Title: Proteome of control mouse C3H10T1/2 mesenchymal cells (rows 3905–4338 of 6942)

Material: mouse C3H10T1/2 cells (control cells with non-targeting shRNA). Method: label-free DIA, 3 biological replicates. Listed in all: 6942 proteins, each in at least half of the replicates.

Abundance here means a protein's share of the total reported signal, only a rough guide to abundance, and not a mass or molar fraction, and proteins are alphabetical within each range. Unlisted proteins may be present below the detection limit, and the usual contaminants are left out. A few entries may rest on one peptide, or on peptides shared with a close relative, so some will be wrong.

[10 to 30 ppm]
- Abcb6 [Q9DC29]
- Abcb8 [Q9CXJ4]
- Abcc4 [E9Q236]
- Abhd1 [Q9QZC8]
- Abhd6 [Q8R2Y0]
- Abitram [Q80ZQ9]
- Acox3 [Q9EPL9]
- Actr10 [Q9QZB7]
- Acvr1 [P37172]
- Acyp2 [P56375]
- Adarb1 [Q91ZS8]
- Adck5 [Q80V03]
- Adprs [Q8CG72]
- Aftph [Q80WT5]
- Alg10b [Q3UGP8]
- Ankrd40 [Q5SUE8]
- Anks1a [P59672]
- Apba3 [O88888]
- Aplf [Q9D842]
- Arhgap10 [Q6Y5D8]
- Arih2 [Q9Z1K6]
- Arl6ip4 [Q9JM93]
- Arl6ip6 [Q8BH07]
- Armc10 [Q9D0L7]
- Armcx3 [Q8BHS6]
- Asf1a [Q9CQE6]
- Aspscr1 [Q8VBT9]
- Atf1/Creb1 [P81269]
- Atg101 [Q9D8Z6]
- Atm [Q62388]
- Atp5if1 [O35143]
- Atpaf2 [Q91YY4]
- Babam1 [Q3UI43]
- Bcr [Q6PAJ1]
- Bcs1l [Q9CZP5]
- Bles03 [Q8VD62]
- Bloc1s3 [Q5U5M8]
- Brd2 [Q7JJ13]
- Brd7 [O88665]
- Brk1 [Q91VR8]
- C3 [P01027]
- Casp12 [O08736]
- Cbl [P22682]
- Cbll1 [Q9JIY2]
- Cbx4 [O55187]
- Ccdc25 [Q78PG9]
- Ccl2 [P10148]
- Ccnh [Q61458]
- Cdk14 [O35495]
- Cdk16/Cdk17 [Q04735]
- Cdk5rap2 [Q8K389]
- Cdkn2aip [Q8BI72]
- Cenpq [Q9CPQ5]
- Cers5 [Q9D6K9]
- Chac2 [Q9CQG1]
- Chaf1b [Q9D0N7]
- Chd1l [Q9CXF7]
- Chd2 [E9PZM4]
- Chtf8 [P0CG15]
- Ciao2a [Q9DCL2]
- Clcc1 [Q99LI2]
- Clcn5 [Q9WVD4]
- Clmp [Q8R373]
- Cmas [Q99KK2]
- Cnpy2 [Q9QXT0]
- Col3a1 [P08121]
- Col4a1 [P02463]
- Cops8 [Q8VBV7]
- Cpe [Q00493]
- Cpne5/Cpne9/Cpne8 [Q8JZW4]
- Crtc1 [Q68ED7]
- Csnk1g1 [Q8BTH8]
- Ctdnep1 [Q3TP92]
- Ctdspl2 [Q8BG15]
- Cxxc1 [Q9CWW7]
- Cyb5r4 [Q3TDX8]
- Cyld [Q80TQ2]
- Dab2ip [Q3UHC7]
- Daxx [O35613]
- Dcaf1 [Q80TR8]
- Dctpp1 [Q9QY93]
- Ddhd2 [Q80Y98]
- Def6 [Q8C2K1]
- Dhrsx [Q8VBZ0]
- Dhx58 [Q99J87]
- Dhx8 [A2A4P0]
- Dicer1 [Q8R418]
- Dis3l2 [Q8CI75]
- Dmap1 [Q9JI44]
- Dnajc25 [A2ALW5]
- Dnttip1 [Q99LB0]
- Dsn1 [Q9CYC5]
- Dtd2 [Q8BHA3]
- Dynlt3 [P56387]
- Ech1 [O35459]
- Edc3 [Q8K2D3]
- Efemp1 [Q8BPB5]
- Eif2b2 [Q99LD9]
- Elavl2 [Q60899]
- Elp4 [Q9ER73]
- Enpp7/Enpp4 [Q3TIW9]
- Ep400 [Q8CHI8]
- Ezh1/Ezh2 [P70351]
- Fam133b [Q9CVI2]
- Fam3a [Q9D8T0]
- Fastkd2 [Q922E6]
- Fbxo3 [Q9DC63]
- Fbxw11 [Q5SRY7]
- Fcf1 [Q9CTH6]
- Fcho2 [Q3UQN2]
- Fes/Fer [P16879]
- Fgd3 [O88842]
- Fgfr1/Fgfr2/Fgfr4/… [P16092]
- Fig4 [Q91WF7]
- Foxg1 [Q60987]
- Foxk1 [P42128]
- Fpgt [G5E8F4]
- Frmd8 [Q3UFK8]
- Fsaf1 [Q8CIL4]
- Fut11 [Q8BHC9]
- Fv1 [P70213]
- Fxn [O35943]
- Fxr1 [Q61584]
- Fyttd1 [Q91Z49]
- Gabarapl2 [P60521]
- Galns [Q571E4]
- Gatad1 [Q920S3]
- Gbp6/Gbp4 [A0A0G2JDV3]
- Gcc2 [Q8CHG3]
- Gcfc2 [Q8BKT3]
- Gde1 [Q9JL56]
- Gga2 [Q6P5E6]
- Gid4 [Q9CPY6]
- Gins4 [Q99LZ3]
- Gmip [Q6PGG2]
- Gnl3l [Q6PGG6]
- Golga1 [Q9CW79]
- Golga3 [P55937]
- Golm1 [Q91XA2]
- Gpat3 [Q8C0N2]
- Gpn3 [Q9D3W4]
- Gpr107 [Q8BUV8]
- Gsdmd [Q9D8T2]
- Gtf2e2 [Q9D902]
- Gtf2h4 [O70422]
- Gtf3c1 [Q8K284]
- Gtf3c4 [Q8BMQ2]
- Haus3 [Q8QZX2]
- Hibadh [Q99L13]
- Hif1an [Q8BLR9]
- Hltf [Q6PCN7]
- Hmbs [P22907]
- Hps6 [Q8BLY7]
- Hsd17b7 [O88736]
- Hsf1 [P38532]
- Hspa12b [Q9CZJ2]
- Hspb8 [Q9JK92]
- Hspg2 [Q05793]
- Id1 [P20067]
- Ifit2 [Q64112]
- Ift27 [Q9D0P8]
- Ift74 [Q8BKE9]
- Ift81 [O35594]
- Ikbkb [O88351]
- Inip [Q3TXT3]
- Ino80 [Q6ZPV2]
- Itga3 [Q62470]
- Itsn1 [Q9Z0R4]
- Ivns1abp [Q920Q8]
- Jak1 [P52332]
- Jpt1 [P97825]
- Katna1 [Q9WV86]
- Kctd3 [Q8BFX3]
- Kdm3a/Kdm3b [Q6PCM1]
- Kiaa2013 [Q91X21]
- Kif14 [L0N7N1]
- Kif15 [Q6P9L6]
- Kif23 [E9Q5G3]
- Kyat3 [Q71RI9]
- L2hgdh [Q91YP0]
- Lars2 [Q8VDC0]
- Leo1 [Q5XJE5]
- Lias [Q99M04]
- Limd1 [Q9QXD8]
- Llgl1 [Q80Y17]
- Lmf1 [Q3U3R4]
- Loxl4 [Q924C6]
- Lpar1 [P61793]
- Lrch1 [P62046]
- Lrrc14 [Q8VC16]
- Lrrc8a [Q80WG5]
- Lsm7 [Q9CQQ8]
- Ltbp3 [Q61810]
- Man1b1 [A2AJ15]
- Map3k11 [Q80XI6]
- Map3k3 [Q61084]
- Mapk12 [O08911]
- Mark3/Mark1 [Q03141]
- Mau2 [Q9D2X5]
- Mbd2 [Q9Z2E1]
- Mccc2 [Q3ULD5]
- Melk [Q61846]
- Mettl14 [Q3UIK4]
- Mettl9 [Q9EPL4]
- Mfap1a/Mfap1b [C0HKD8]
- Micall1 [Q8BGT6]
- Mis12 [Q9CY25]
- Mitd1 [Q8VDV8]
- Mkln1 [O89050]
- Mlst8 [Q9DCJ1]
- Mmtag2 [Q99LX5]
- Mpdz [Q8VBX6]
- Mphosph8 [Q3TYA6]
- Mpzl1 [Q3TEW6]
- Mrpl20 [Q9CQL4]
- Mrpl42 [Q9CPV3]
- Mrps14 [Q9CR88]
- Mrps21 [P58059]
- Mrps24 [Q9CQV5]
- Mrps35 [Q8BJZ4]
- Msra [Q9D6Y7]
- Mtg1 [Q8R2R6]
- Mtmr10 [Q7TPM9]
- Mtmr12 [Q80TA6]
- Mtmr3 [Q8K296]
- Mtmr9 [Q9Z2D0]
- Mtpap [Q9D0D3]
- Mtpn [P62774]
- Myh11 [O08638]
- Myo1d [Q5SYD0]
- Myo6 [Q64331]
- Nacc1 [Q7TSZ8]
- Natd1 [Q9DBW3]
- Nckipsd [Q9ESJ4]
- Ndufa7 [Q9Z1P6]
- Ndufaf1 [Q9CWX2]
- Ndufaf6 [A2AIL4]
- Nepro [Q8R2U2]
- Nexn [Q7TPW1]
- Nherf1 [P70441]
- Nifk [Q91VE6]
- Nkap/Nkapl [Q9D0F4]
- Nme4 [Q9WV84]
- Nol7 [Q9D7Z3]
- Nop53 [Q8BK35]
- Notch2 [O35516]
- Npc1 [O35604]
- Nsd2 [Q8BVE8]
- Nsmaf [O35242]
- Nsun4 [Q9CZ57]
- Nsun5 [Q8K4F6]
- Nsun6 [Q7TS68]
- Nt5c3a [Q9D020]
- Nuf2 [Q99P69]
- Ocrl [Q6NVF0]
- Optn [Q8K3K8]
- Os9 [Q8K2C7]
- Pak3 [Q61036]
- Pals1 [Q9JLB2]
- Pan2 [Q8BGF7]
- Pank2/Pank3 [Q7M753]
- Parp2 [O88554]
- Parp4 [E9PYK3]
- Pccb [Q99MN9]
- Pcmtd2 [Q8BHD8]
- Pcyt1b [Q811Q9]
- Pdk1 [Q8BFP9]
- Pdzd8 [B9EJ80]
- Pea15 [Q62048]
- Pfdn5 [Q9WU28]
- Pfdn6 [Q03958]
- Pi4k2b [Q8CBQ5]
- Piezo1 [E2JF22]
- Pigw [Q8C398]
- Pla2g6 [P97819]
- Plekhg5 [Q66T02]
- Plekho2 [Q8K124]
- Plxna1 [P70206]
- Pmf1 [Q9CPV5]
- Pmvk [Q9D1G2]
- Pole [Q9WVF7]
- Pole4 [Q9CQ36]
- Polr2c [P97760]
- Polr2j [O08740]
- Polr3d [Q91WD1]
- Polr3k [Q9CQZ7]
- Ppa2 [Q91VM9]
- Ppp3r1 [Q63810]
- Prkcb [P68404]
- Prkcz/Prkci [Q02956]
- Prpf38b [Q80SY5]
- Psmb4 [P99026]
- Ptcd3 [Q14C51]
- Ptgfrn [Q9WV91]
- Pus7l [Q8CE46]
- Uncharacterized protein KIAA0930 homolog (Q3UE31)
- Uncharacterized protein C11orf98 homolog (Q9D937)
- Rab24 [P35290]
- Rab28 [Q99KL7]
- Rabep1 [O35551]
- Ranbp10 [Q6VN19]
- Rbm33 [Q9CXK9]
- Rbpms [Q9WVB0]
- Rcc1l [Q9CYF5]
- Rdh10 [Q8VCH7]
- Rel [P15307]
- Relch [Q148V7]
- Rex1bd [Q9CYZ6]
- Rft1 [Q8C3B8]
- Rfx2/Rfx3/Rfx1 [P48379]
- Rgs19 [Q9CX84]
- Rif1 [Q6PR54]
- Rin3 [P59729]
- Rmdn3 [Q3UJU9]
- Rnf40 [Q3U319]
- Rpia [P47968]
- Rps19bp1 [Q8C6B9]
- Rrm2b [Q6PEE3]
- Rtf2 [Q99K95]
- Rufy2 [Q8R4C2]
- Rxra/Rxrb/Rxrg [P28700]
- Sacs [Q9JLC8]
- Sbf1 [Q6ZPE2]
- Scaf4 [Q7TSH6]
- Sdad1 [Q80UZ2]
- Sdc1 [P18828]
- Sdcbp [O08992]
- Seh1l [Q8R2U0]
- Selenon [D3Z2R5]
- Setd1a [E9PYH6]
- Setd6 [Q9CWY3]
- Sh3pxd2a [O89032]
- Sidt2 [Q8CIF6]
- Sirt2 [Q8VDQ8]
- Ska2 [Q9CR46]
- Slain2 [Q8CI08]
- Slc12a9 [Q99MR3]
- Slc15a4 [Q91W98]
- Slc1a5 [P51912]
- Slc1a6/Slc1a3 [O35544]
- Slc25a30 [Q9CR58]
- Slc25a51 [Q5HZI9]
- Slc30a6 [Q8BJM5]
- Slc35a1 [Q61420]
- Slc4a2 [P13808]
- Slc4a7 [Q8BTY2]
- Smarcb1 [Q9Z0H3]
- Smarcd1 [Q61466]
- Smg1 [Q8BKX6]
- Smg5 [Q6ZPY2]
- Smpdl3b [P58242]
- Smyd3 [Q9CWR2]
- Snx24 [Q9CRB0]
- Sorbs1 [Q62417]
- Spag5 [Q7TME2]
- Spg11 [Q3UHA3]
- Spg7 [Q3ULF4]
- Spty2d1 [Q68FG3]
- Ssu72 [Q9CY97]
- St3gal1 [P54751]
- Stam [P70297]
- Stard5 [Q9EPQ7]
- Sugp1 [Q8CH02]
- Suz12 [Q80U70]
- Synj2 [Q9D2G5]
- Tars3 [Q8BLY2]
- Tbc1d10b [Q8BHL3]
- Tbck [Q8BM85]
- Tfdp1 [Q08639]
- Tgfbr1 [Q64729]
- Thbs2 [Q03350]
- Timm10b [Q9WV96]
- Timm8b [P62077]
- Tle1/Tle4 [Q62440]
- Tm2d2 [Q8R0I4]
- Tmem168 [Q91VX9]
- Tmem176a [Q9DCS1]
- Tmem192 [Q9CXT7]
- Tmem237 [Q3V0J1]
- Tmem63a [Q91YT8]
- Tmem9 [Q9CR23]
- Tmf1 [B9EKI3]
- Tnfaip2 [Q61333]
- Top3b [Q9Z321]
- Tp53rkb [Q99PW4]
- Tpmt [O55060]
- Trappc2l [Q9JME7]
- Trim21 [Q62191]
- Trim56 [Q80VI1]
- Trps1 [Q925H1]
- Tsc22d2 [E9Q7M2]
- Tsr3 [Q5HZH2]
- Ttc21b [Q0HA38]
- Ttc3 [O88196]
- Ttc5 [Q99LG4]
- Ttpal [Q9D3D0]
- Tulp3 [O88413]
- Tut7 [Q5BLK4]
- Txnrd2 [Q9JLT4]
- Uaca [Q8CGB3]
- Ube2d1 [P61080]
- Ubr3 [Q5U430]
- Ubtd2/Ubtd1 [Q6PGH0]
- Uevld [Q3U1V6]
- Uimc1 [Q5U5Q9]
- Uqcrfs1 [Q9CR68]
- Use1 [Q9CQ56]
- Usp48 [Q3V0C5]
- Utp11 [Q9CZJ1]
- Uxs1 [Q91XL3]
- Vdr [P48281]
- Vma12 [Q5SYH2]
- Vps13a [Q5H8C4]
- Vps26c [O35075]
- Vps39 [Q8R5L3]
- Vps41 [Q5KU39]
- Vps52 [Q8C754]
- Vps8 [Q0P5W1]
- Vrk2 [Q8BN21]
- Wdr13 [Q91V09]
- Wdr41 [Q3UDP0]
- Wdr73 [Q9CWR1]
- Wwc2 [Q6NXJ0]
- Xiap [Q60989]
- Ykt6 [Q9CQW1]
- Ythdc2 [B2RR83]
- Ythdf2 [Q91YT7]
- Zbed6 [D2EAC2]
- Zfyve1 [Q810J8]
- Zmym4 [A2A791]
- Znf346 [Q9R0B7]
- Znf512 [Q69Z99]
- Znrd2 [P56873]
- Zwilch [Q8R060]